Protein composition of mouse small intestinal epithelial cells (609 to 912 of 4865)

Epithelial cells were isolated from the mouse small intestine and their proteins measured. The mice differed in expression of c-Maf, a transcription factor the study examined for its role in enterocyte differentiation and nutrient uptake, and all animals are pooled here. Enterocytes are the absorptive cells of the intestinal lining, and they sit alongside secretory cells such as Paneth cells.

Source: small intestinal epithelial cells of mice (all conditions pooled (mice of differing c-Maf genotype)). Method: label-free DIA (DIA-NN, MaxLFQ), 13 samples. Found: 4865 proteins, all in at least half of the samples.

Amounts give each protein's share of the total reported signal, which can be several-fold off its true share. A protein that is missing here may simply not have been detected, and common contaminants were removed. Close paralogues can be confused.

| Gene | Name | Share (%) | Seen in |
| --- | --- | --- | --- |
| Tmed4 | Transmembrane emp24 domain-containing protein 4 | 0.028 | 13/13 |
| Ddx5 | Probable ATP-dependent RNA helicase DDX5 | 0.028 | 13/13 |
| Adh6a | Alcohol dehydrogenase 6A (class V) | 0.027 | 13/13 |
| Uqcrb | Cytochrome b-c1 complex subunit 7 | 0.027 | 13/13 |
| Snrpd2 | Small nuclear ribonucleoprotein Sm D2 | 0.027 | 13/13 |
| Cyb5b | Cytochrome b5 type B | 0.027 | 13/13 |
| Rhoa | Transforming protein RhoA | 0.027 | 13/13 |
| Ndufa7 | NADH dehydrogenase [ubiquinone] 1 alpha subcomplex subunit 7 | 0.027 | 13/13 |
| Igkc | Immunoglobulin kappa constant | 0.027 | 13/13 |
| Hbb-b1/Hbb-b2 | Hemoglobin subunit beta-1 | 0.027 | 13/13 |
| Alyref | THO complex subunit 4 | 0.027 | 13/13 |
| Atic | Bifunctional purine biosynthesis protein ATIC | 0.027 | 13/13 |
| H2-T3 | H-2 class I histocompatibility antigen, TLA(B) alpha chain | 0.027 | 13/13 |
| Por | NADPH--cytochrome P450 reductase | 0.027 | 13/13 |
| Mapk13 | Mitogen-activated protein kinase 13 | 0.027 | 13/13 |
| Atp5mk | ATP synthase F(0) complex subunit k, mitochondrial | 0.027 | 13/13 |
| Arpc5 | Actin-related protein 2/3 complex subunit 5 | 0.027 | 13/13 |
| Cct8 | T-complex protein 1 subunit theta | 0.027 | 13/13 |
| Plxnb2 | Plexin-B2 | 0.027 | 13/13 |
| Duox2 | NAD(P)H oxidase (H(2)O(2)-forming) | 0.027 | 13/13 |
| Mpp1 | 55 kDa erythrocyte membrane protein | 0.027 | 13/13 |
| Selenos | Selenoprotein S | 0.027 | 13/13 |
| Lypd8l | EP1 | 0.027 | 13/13 |
| Fam3b | Protein FAM3B | 0.027 | 13/13 |
| Ca2 | Carbonic anhydrase 2 | 0.026 | 12/13 |
| Tcerg1 | Transcription elongation regulator 1 | 0.026 | 13/13 |
| Tmed2 | Transmembrane emp24 domain-containing protein 2 | 0.026 | 13/13 |
| Slc25a20 | Mitochondrial carnitine/acylcarnitine carrier protein | 0.026 | 13/13 |
| Lrpprc | Leucine-rich PPR motif-containing protein, mitochondrial | 0.026 | 13/13 |
| Mtdh | Protein LYRIC | 0.026 | 13/13 |
| Psme2 | Proteasome activator complex subunit 2 | 0.026 | 13/13 |
| Srsf7 | Serine/arginine-rich splicing factor 7 | 0.026 | 13/13 |
| Sec23b | Protein transport protein Sec23B | 0.026 | 13/13 |
| Tpm3-rs7 | Tropomyosin 3, related sequence 7 | 0.026 | 13/13 |
| Rfc5 | Replication factor C subunit 5 | 0.026 | 13/13 |
| Sfn | 14-3-3 protein sigma | 0.026 | 13/13 |
| Ilvbl | 2-hydroxyacyl-CoA lyase 2 | 0.026 | 13/13 |
| Abcb1a | ATP-dependent translocase ABCB1 | 0.026 | 13/13 |
| Dhrs4 | Dehydrogenase/reductase SDR family member 4 | 0.026 | 13/13 |
| Elavl1 | ELAV-like protein 1 | 0.026 | 13/13 |
| Rmdn3 | Regulator of microtubule dynamics protein 3 | 0.026 | 13/13 |
| Gemin5 | Gem-associated protein 5 | 0.026 | 13/13 |
| Cyp4f14 | Leukotriene-B4 omega-hydroxylase 3 | 0.026 | 13/13 |
| Ocln | Occludin | 0.025 | 13/13 |
| Tm9sf4 | Transmembrane 9 superfamily member 4 | 0.025 | 13/13 |
| Samm50 | Sorting and assembly machinery component 50 homolog | 0.025 | 13/13 |
| Rbm8a | RNA-binding protein 8A | 0.025 | 13/13 |
| Dpep1 | Dipeptidase 1 | 0.025 | 13/13 |
| Cisd1 | CDGSH iron-sulfur domain-containing protein 1 | 0.025 | 13/13 |
| Cct3 | T-complex protein 1 subunit gamma | 0.025 | 13/13 |
| Lonp1 | Lon protease homolog, mitochondrial | 0.025 | 13/13 |
| Ace2 | Angiotensin-converting enzyme 2 | 0.025 | 13/13 |
| Cpt1a | Carnitine O-palmitoyltransferase 1, liver isoform | 0.025 | 13/13 |
| Gns | N-acetylglucosamine-6-sulfatase | 0.025 | 13/13 |
| Qars1 | Glutamine--tRNA ligase | 0.025 | 13/13 |
| Cnpy2 | Protein canopy homolog 2 | 0.025 | 13/13 |
| Dnaja2 | DnaJ homolog subfamily A member 2 | 0.025 | 13/13 |
| Ddx3y/Ddx3x | ATP-dependent RNA helicase DDX3Y | 0.025 | 13/13 |
| Vars1 | Valine--tRNA ligase | 0.025 | 13/13 |
| Ddx39a/Ddx39b | ATP-dependent RNA helicase DDX39A | 0.024 | 13/13 |
| Psma6 | Proteasome subunit alpha type-6 | 0.024 | 13/13 |
| Ndufa4 | Cytochrome c oxidase subunit NDUFA4 | 0.024 | 13/13 |
| Rtn4 | Reticulon-4 | 0.024 | 13/13 |
| Hspa1b/Hspa1a | Heat shock 70 kDa protein 1B | 0.024 | 13/13 |
| Muc2 | Mucin-2 | 0.024 | 13/13 |
| Actn4 | Alpha-actinin-4 | 0.024 | 13/13 |
| Flna | Filamin-A | 0.024 | 13/13 |
| Cant1 | Soluble calcium-activated nucleotidase 1 | 0.024 | 13/13 |
| Eif2s1 | Eukaryotic translation initiation factor 2 subunit 1 | 0.024 | 13/13 |
| Galnt7 | N-acetylgalactosaminyltransferase 7 | 0.024 | 13/13 |
| Nme3 | Nucleoside diphosphate kinase 3 | 0.024 | 13/13 |
| Actr2 | Actin-related protein 2 | 0.024 | 13/13 |
| Hnrnpl | Heterogeneous nuclear ribonucleoprotein L | 0.024 | 13/13 |
| Ap2m1 | AP-2 complex subunit mu | 0.024 | 13/13 |
| Chp1 | Calcineurin B homologous protein 1 | 0.024 | 13/13 |
| Gsdmc2 | Gasdermin-C2 | 0.024 | 12/13 |
| Clca1 | Calcium-activated chloride channel regulator 1 | 0.024 | 13/13 |
| Arf5 | ADP-ribosylation factor 5 | 0.024 | 13/13 |
| Crat | Carnitine O-acetyltransferase | 0.024 | 13/13 |
| Mgst3 | Glutathione S-transferase 3, mitochondrial | 0.024 | 13/13 |
| Sod1 | Superoxide dismutase [Cu-Zn] | 0.024 | 13/13 |
| Poldip2 | Polymerase delta-interacting protein 2 | 0.024 | 13/13 |
| Psma2 | Proteasome subunit alpha type-2 | 0.024 | 13/13 |
| Nars1 | Asparagine--tRNA ligase, cytoplasmic | 0.024 | 13/13 |
| Hmgb3 | High mobility group protein B3 | 0.024 | 13/13 |
| Ahnak | AHNAK nucleoprotein (desmoyokin) | 0.024 | 13/13 |
| Ywhab | 14-3-3 protein beta/alpha | 0.023 | 13/13 |
| Atp2a3 | Sarcoplasmic/endoplasmic reticulum calcium ATPase 3 | 0.023 | 13/13 |
| Cyp51a1 | Lanosterol 14-alpha demethylase | 0.023 | 13/13 |
| Mrpl38 | Large ribosomal subunit protein mL38 | 0.023 | 13/13 |
| Rab5a | Ras-related protein Rab-5A | 0.023 | 13/13 |
| Gda | Guanine deaminase | 0.023 | 13/13 |
| Fkbp1a | Peptidyl-prolyl cis-trans isomerase FKBP1A | 0.023 | 13/13 |
| Rab1a | Ras-related protein Rab-1A | 0.023 | 13/13 |
| Heatr1 | HEAT repeat-containing protein 1 | 0.023 | 13/13 |
| 9530053A07Rik | RIKEN cDNA 9530053A07 gene | 0.023 | 13/13 |
| Atad3a | ATPase family AAA domain-containing protein 3A | 0.023 | 13/13 |
| Cd38 | ADP-ribosyl cyclase/cyclic ADP-ribose hydrolase 1 | 0.023 | 13/13 |
| Rab14 | Ras-related protein Rab-14 | 0.023 | 13/13 |
| Acot8 | Acyl-coenzyme A thioesterase 8 | 0.023 | 13/13 |
| Myo7b | Unconventional myosin-VIIb | 0.023 | 13/13 |
| Ddx21 | Nucleolar RNA helicase 2 | 0.023 | 13/13 |
| Cox6b1 | Cytochrome c oxidase subunit 6B1 | 0.023 | 13/13 |
| Fkbp8 | Peptidyl-prolyl cis-trans isomerase FKBP8 | 0.023 | 13/13 |
| Enpp7 | Ectonucleotide pyrophosphatase/phosphodiesterase family member 7 | 0.023 | 13/13 |
| Gfpt1 | Glutamine--fructose-6-phosphate aminotransferase [isomerizing] 1 | 0.023 | 13/13 |
| Timm44 | Mitochondrial import inner membrane translocase subunit TIM44 | 0.023 | 13/13 |
| Gstp1 | Glutathione S-transferase P 1 | 0.023 | 13/13 |
| Akr1a1 | Aldo-keto reductase family 1 member A1 | 0.023 | 13/13 |
| Vwa8 | von Willebrand factor A domain-containing protein 8 | 0.023 | 13/13 |
| Acad9 | Complex I assembly factor ACAD9, mitochondrial | 0.023 | 13/13 |
| Afg3l2 | Mitochondrial inner membrane m-AAA protease component AFG3L2 | 0.023 | 13/13 |
| Hexb | Beta-hexosaminidase subunit beta | 0.023 | 13/13 |
| Cox5a | Cytochrome c oxidase subunit 5A, mitochondrial | 0.023 | 13/13 |
| Gak | Cyclin-G-associated kinase | 0.023 | 13/13 |
| Ppp2r1a | Serine/threonine-protein phosphatase 2A 65 kDa regulatory subunit A alpha isoform | 0.022 | 13/13 |
| Hnrnph1/Hnrnph2 | Heterogeneous nuclear ribonucleoprotein H | 0.022 | 13/13 |
| Snrnp70 | U1 small nuclear ribonucleoprotein 70 kDa | 0.022 | 13/13 |
| Tmem30b | Cell cycle control protein 50B | 0.022 | 13/13 |
| Pdzk1 | Na(+)/H(+) exchange regulatory cofactor NHE-RF3 | 0.022 | 13/13 |
| Tpd52 | Tumor protein D52 | 0.022 | 13/13 |
| Ndufa2 | NADH dehydrogenase [ubiquinone] 1 alpha subcomplex subunit 2 | 0.022 | 13/13 |
| Apool | MICOS complex subunit Mic27 | 0.022 | 13/13 |
| Gdi2 | Rab GDP dissociation inhibitor beta | 0.022 | 13/13 |
| Snrpb/Snrpn | Small nuclear ribonucleoprotein-associated protein B | 0.022 | 13/13 |
| Prkar2a | cAMP-dependent protein kinase type II-alpha regulatory subunit | 0.022 | 13/13 |
| Prpf19 | Pre-mRNA-processing factor 19 | 0.022 | 13/13 |
| Cd2ap | CD2-associated protein | 0.022 | 13/13 |
| Igkv6-17 | Immunoglobulin kappa chain variable 6-17 | 0.022 | 13/13 |
| Dhx9 | ATP-dependent RNA helicase A | 0.022 | 13/13 |
| Psma4 | Proteasome subunit alpha type-4 | 0.022 | 13/13 |
| Slc34a2 | Sodium-dependent phosphate transport protein 2B | 0.022 | 13/13 |
| Coro2a | Coronin-2A | 0.022 | 13/13 |
| Hsd17b13/Hsd17b11 | 17-beta-hydroxysteroid dehydrogenase 13 | 0.022 | 13/13 |
| Pdxdc1 | Pyridoxal-dependent decarboxylase domain-containing protein 1 | 0.022 | 13/13 |
| Pmm2 | Phosphomannomutase 2 | 0.022 | 13/13 |
| Marcks | Myristoylated alanine-rich C-kinase substrate | 0.022 | 13/13 |
| Epb41l3 | Band 4.1-like protein 3 | 0.022 | 13/13 |
| Sub1 | Activated RNA polymerase II transcriptional coactivator p15 | 0.022 | 13/13 |
| Erp29 | Endoplasmic reticulum resident protein 29 | 0.022 | 13/13 |
| Itga6 | Integrin alpha-6 | 0.022 | 13/13 |
| Raly | RNA-binding protein Raly | 0.022 | 13/13 |
| Plin3 | Perilipin-3 | 0.021 | 13/13 |
| Psma5 | Proteasome subunit alpha type-5 | 0.021 | 13/13 |
| Pdlim1 | PDZ and LIM domain protein 1 | 0.021 | 13/13 |
| Cct6a | T-complex protein 1 subunit zeta | 0.021 | 13/13 |
| Slc25a1 | Tricarboxylate transport protein, mitochondrial | 0.021 | 13/13 |
| Dsg2 | Desmoglein-2 | 0.021 | 13/13 |
| Scin | Scinderin | 0.021 | 13/13 |
| Ndufb3 | NADH dehydrogenase [ubiquinone] 1 beta subcomplex subunit 3 | 0.021 | 13/13 |
| Lin7c | Protein lin-7 homolog C | 0.021 | 13/13 |
| Krt7 | Keratin, type II cytoskeletal 7 | 0.021 | 13/13 |
| Ncstn | Nicastrin | 0.021 | 13/13 |
| H2-Eb1 | H-2 class II histocompatibility antigen, E-B beta chain | 0.021 | 13/13 |
| Ssr3 | Translocon-associated protein subunit gamma | 0.021 | 13/13 |
| Nipsnap1 | Protein NipSnap homolog 1 | 0.021 | 13/13 |
| Dhx15 | ATP-dependent RNA helicase DHX15 | 0.021 | 13/13 |
| Itgb1 | Integrin beta-1 | 0.021 | 13/13 |
| Tecr | Very-long-chain enoyl-CoA reductase | 0.021 | 13/13 |
| Iap | Intestinal-type alkaline phosphatase | 0.021 | 13/13 |
| Man2a1 | Alpha-mannosidase 2 | 0.021 | 13/13 |
| Ndufs8 | NADH dehydrogenase [ubiquinone] iron-sulfur protein 8, mitochondrial | 0.021 | 13/13 |
| Dhrs7b | Dehydrogenase/reductase SDR family member 7B | 0.021 | 13/13 |
| Arpc2 | Actin-related protein 2/3 complex subunit 2 | 0.021 | 13/13 |
| Atp6v1a | V-type proton ATPase catalytic subunit A | 0.021 | 13/13 |
| Psmc5 | 26S proteasome regulatory subunit 8 | 0.021 | 13/13 |
| Stip1 | Stress-induced-phosphoprotein 1 | 0.021 | 13/13 |
| Acss1 | Acetyl-coenzyme A synthetase 2-like, mitochondrial | 0.021 | 13/13 |
| Hp1bp3 | Heterochromatin protein 1-binding protein 3 | 0.021 | 13/13 |
| Tmco1 | Calcium load-activated calcium channel | 0.021 | 13/13 |
| Fam234a | Protein FAM234A | 0.021 | 13/13 |
| Kpnb1 | Importin subunit beta-1 | 0.021 | 13/13 |
| Eif4b | Eukaryotic translation initiation factor 4B | 0.021 | 13/13 |
| Vps26a | Vacuolar protein sorting-associated protein 26A | 0.021 | 13/13 |
| Tomm70 | Mitochondrial import receptor subunit TOM70 | 0.021 | 13/13 |
| Stx12 | Syntaxin-12 | 0.021 | 13/13 |
| Sptan1 | Spectrin alpha chain, non-erythrocytic 1 | 0.021 | 13/13 |
| Huwe1 | E3 ubiquitin-protein ligase HUWE1 | 0.02 | 13/13 |
| Pon3 | Serum paraoxonase/lactonase 3 | 0.02 | 13/13 |
| Agpat2 | 1-acyl-sn-glycerol-3-phosphate acyltransferase beta | 0.02 | 13/13 |
| Slc5a1 | Sodium/glucose cotransporter 1 | 0.02 | 13/13 |
| Add1 | Alpha-adducin | 0.02 | 13/13 |
| Abcb6 | ATP-binding cassette sub-family B member 6 | 0.02 | 13/13 |
| Fis1 | Mitochondrial fission 1 protein | 0.02 | 13/13 |
| Mylk | Myosin light chain kinase, smooth muscle | 0.02 | 13/13 |
| Calu | Calumenin | 0.02 | 13/13 |
| Commd1 | COMM domain-containing protein 1 | 0.02 | 12/13 |
| Ctsb | Cathepsin B | 0.02 | 13/13 |
| Nup93 | Nuclear pore complex protein Nup93 | 0.02 | 13/13 |
| Dnajb11 | DnaJ homolog subfamily B member 11 | 0.02 | 13/13 |
| Bcat2 | Branched-chain-amino-acid aminotransferase, mitochondrial | 0.02 | 13/13 |
| Pm20d1 | N-fatty-acyl-amino acid synthase/hydrolase PM20D1 | 0.02 | 13/13 |
| Syncrip | Heterogeneous nuclear ribonucleoprotein Q | 0.02 | 13/13 |
| Coro1b | Coronin-1B | 0.02 | 13/13 |
| Ptprc | Receptor-type tyrosine-protein phosphatase C | 0.02 | 13/13 |
| Cyp2s1 | Cytochrome P450 2S1 | 0.02 | 13/13 |
| Dnajb12 | DnaJ homolog subfamily B member 12 | 0.02 | 13/13 |
| Llgl2 | LLGL scribble cell polarity complex component 2 | 0.02 | 13/13 |
| Eif3g | Eukaryotic translation initiation factor 3 subunit G | 0.02 | 13/13 |
| Eps8 | Epidermal growth factor receptor kinase substrate 8 | 0.02 | 13/13 |
| Etf1 | Eukaryotic peptide chain release factor subunit 1 | 0.02 | 13/13 |
| Ckb | Creatine kinase B-type | 0.019 | 13/13 |
| Cenpv | Centromere protein V | 0.019 | 13/13 |
| Rnps1 | RNA-binding protein with serine-rich domain 1 | 0.019 | 13/13 |
| Atp2b1 | Plasma membrane calcium-transporting ATPase 1 | 0.019 | 13/13 |
| Ddx46 | Probable ATP-dependent RNA helicase DDX46 | 0.019 | 13/13 |
| Ube2n | Ubiquitin-conjugating enzyme E2 N | 0.019 | 13/13 |
| G3bp1 | Ras GTPase-activating protein-binding protein 1 | 0.019 | 13/13 |
| Ctss | Cathepsin S | 0.019 | 13/13 |
| Nop58 | Nucleolar protein 58 | 0.019 | 13/13 |
| Idh3b | Isocitrate dehydrogenase | 0.019 | 13/13 |
| Impa1 | Inositol monophosphatase 1 | 0.019 | 13/13 |
| Mthfd1 | C-1-tetrahydrofolate synthase, cytoplasmic | 0.019 | 13/13 |
| Cxadr | Coxsackievirus and adenovirus receptor homolog | 0.019 | 13/13 |
| Smu1 | WD40 repeat-containing protein SMU1 | 0.019 | 13/13 |
| Scamp2 | Secretory carrier-associated membrane protein 2 | 0.019 | 13/13 |
| Khdrbs1 | KH domain-containing, RNA-binding, signal transduction-associated protein 1 | 0.019 | 13/13 |
| Sec31a | Protein transport protein Sec31A | 0.019 | 13/13 |
| Pgp | Glycerol-3-phosphate phosphatase | 0.019 | 13/13 |
| Rer1 | Protein RER1 | 0.019 | 13/13 |
| Sfxn3 | Sideroflexin-3 | 0.019 | 13/13 |
| Arl6ip5 | PRA1 family protein 3 | 0.019 | 13/13 |
| Pebp1 | Phosphatidylethanolamine-binding protein 1 | 0.019 | 13/13 |
| Dsc2 | Desmocollin-2 | 0.019 | 13/13 |
| Tollip | Toll-interacting protein | 0.019 | 9/13 |
| Bak1 | Bcl-2 homologous antagonist/killer | 0.019 | 13/13 |
| Rab8b | Ras-related protein Rab-8B | 0.019 | 13/13 |
| Rab18 | Ras-related protein Rab-18 | 0.019 | 13/13 |
| Hba | Hemoglobin subunit alpha | 0.019 | 13/13 |
| Rcc2 | Protein RCC2 | 0.019 | 13/13 |
| Ebp | 3-beta-hydroxysteroid-Delta(8),Delta(7)-isomerase | 0.019 | 13/13 |
| Fahd1 | Oxaloacetate tautomerase FAHD1, mitochondrial | 0.019 | 13/13 |
| Ranbp1 | Ran-specific GTPase-activating protein | 0.019 | 13/13 |
| Usp7 | Ubiquitin carboxyl-terminal hydrolase 7 | 0.019 | 13/13 |
| Aldh5a1 | Succinate-semialdehyde dehydrogenase, mitochondrial | 0.019 | 13/13 |
| Ube2v1/Ube2v2 | Ubiquitin-conjugating enzyme E2 variant 1 | 0.019 | 13/13 |
| Twf1 | Twinfilin-1 | 0.019 | 13/13 |
| Smarca5 | SWI/SNF-related matrix-associated actin-dependent regulator of chromatin subfamily A member 5 | 0.019 | 13/13 |
| Hdhd3 | Haloacid dehalogenase-like hydrolase domain-containing protein 3 | 0.019 | 13/13 |
| Gfm1 | Elongation factor G, mitochondrial | 0.019 | 13/13 |
| Uchl5 | Ubiquitin carboxyl-terminal hydrolase isozyme L5 | 0.018 | 13/13 |
| Pcca | Propionyl-CoA carboxylase alpha chain, mitochondrial | 0.018 | 13/13 |
| Mogat2 | 2-acylglycerol O-acyltransferase 2 | 0.018 | 13/13 |
| Sult1b1 | Sulfotransferase 1B1 | 0.018 | 13/13 |
| Xdh | Xanthine dehydrogenase/oxidase | 0.018 | 13/13 |
| Tmem205 | Transmembrane protein 205 | 0.018 | 13/13 |
| Hbb-bs | Beta-globin | 0.018 | 13/13 |
| Gatd3 | Glutamine amidotransferase-like class 1 domain-containing protein 3, mitochondrial | 0.018 | 13/13 |
| Hsph1 | Heat shock protein 105 kDa | 0.018 | 13/13 |
| Agk | Acylglycerol kinase, mitochondrial | 0.018 | 13/13 |
| Ddx1 | ATP-dependent RNA helicase DDX1 | 0.018 | 13/13 |
| Tor1aip2 | Torsin-1A-interacting protein 2 | 0.018 | 13/13 |
| Soat2 | Sterol O-acyltransferase 2 | 0.018 | 13/13 |
| Dek | Protein DEK | 0.018 | 13/13 |
| Vim | Vimentin | 0.018 | 13/13 |
| Rps24 | Small ribosomal subunit protein eS24 | 0.018 | 13/13 |
| P06344 | H-2 class II histocompatibility antigen, A-U beta chain | 0.018 | 13/13 |
| Ech1 | Delta(3,5)-Delta(2,4)-dienoyl-CoA isomerase, mitochondrial | 0.018 | 13/13 |
| Ivd | Isovaleryl-CoA dehydrogenase, mitochondrial | 0.018 | 13/13 |
| Sap18 | Histone deacetylase complex subunit SAP18 | 0.018 | 13/13 |
| Vapb | Vesicle-associated membrane protein-associated protein B | 0.018 | 13/13 |
| Psmc2 | 26S proteasome regulatory subunit 7 | 0.018 | 13/13 |
| Napa | Alpha-soluble NSF attachment protein | 0.018 | 13/13 |
| Mybbp1a | Myb-binding protein 1A | 0.018 | 13/13 |
| Myl6 | Myosin light polypeptide 6 | 0.018 | 13/13 |
| Ap2s1 | AP-2 complex subunit sigma | 0.018 | 13/13 |
| Tardbp | TAR DNA-binding protein 43 | 0.018 | 13/13 |
| Eif2a | Eukaryotic translation initiation factor 2A | 0.018 | 13/13 |
| Heph | Hephaestin | 0.018 | 13/13 |
| Psmb1 | Proteasome subunit beta type-1 | 0.018 | 13/13 |
| Slc16a1 | Monocarboxylate transporter 1 | 0.018 | 13/13 |
| Dmbt1 | Scavenger receptor cysteine-rich domain-containing protein DMBT1 | 0.018 | 13/13 |
| Atad1 | Outer mitochondrial transmembrane helix translocase | 0.018 | 13/13 |
| Psmd12 | 26S proteasome non-ATPase regulatory subunit 12 | 0.018 | 13/13 |
| Sec22b | Vesicle-trafficking protein SEC22b | 0.018 | 13/13 |
| Plbd1 | Phospholipase B-like 1 | 0.017 | 13/13 |
| Arfip1 | Arfaptin-1 | 0.017 | 13/13 |
| Rpl22l1 | Ribosomal protein eL22-like 1 | 0.017 | 13/13 |
| Dnaja3 | DnaJ homolog subfamily A member 3, mitochondrial | 0.017 | 13/13 |
| Gpx1 | Glutathione peroxidase 1 | 0.017 | 13/13 |
| Sec23a | Protein transport protein Sec23A | 0.017 | 13/13 |
| Tmem33 | Transmembrane protein 33 | 0.017 | 13/13 |
| Ctsc | Dipeptidyl peptidase 1 | 0.017 | 13/13 |
| Sephs2 | Selenide, water dikinase 2 | 0.017 | 13/13 |
| Coro1c | Coronin-1C | 0.017 | 13/13 |
| Eprs1 | Bifunctional glutamate/proline--tRNA ligase | 0.017 | 13/13 |
| Slc44a4 | Choline transporter-like protein 4 | 0.017 | 13/13 |
| Igkv1-110 | Immunoglobulin kappa variable 1-99 | 0.017 | 13/13 |
| Slc25a15 | Mitochondrial ornithine transporter 1 | 0.017 | 13/13 |
| Dnajc3 | DnaJ homolog subfamily C member 3 | 0.017 | 13/13 |
| Ghitm | Growth hormone-inducible transmembrane protein | 0.017 | 13/13 |
| Fbp2 | Fructose-1,6-bisphosphatase isozyme 2 | 0.017 | 13/13 |
| Hsd17b2 | Estradiol 17-beta-dehydrogenase 2 | 0.017 | 13/13 |
| Pcyt1a | Choline-phosphate cytidylyltransferase A | 0.017 | 13/13 |
| Arcn1 | Coatomer subunit delta | 0.017 | 13/13 |
| Grpel1 | GrpE protein homolog 1, mitochondrial | 0.017 | 13/13 |
| Sars1 | Serine--tRNA ligase, cytoplasmic | 0.017 | 13/13 |
| Galm | Galactose mutarotase | 0.017 | 13/13 |
| Gsdmd | Gasdermin-D | 0.017 | 13/13 |
| Pck2 | Phosphoenolpyruvate carboxykinase [GTP], mitochondrial | 0.017 | 13/13 |
| Psmd11 | 26S proteasome non-ATPase regulatory subunit 11 | 0.017 | 13/13 |
| Capza1 | F-actin-capping protein subunit alpha-1 | 0.017 | 13/13 |
| Mrpl37 | Large ribosomal subunit protein mL37 | 0.017 | 13/13 |
| Rtcb | RNA-splicing ligase RtcB homolog | 0.017 | 13/13 |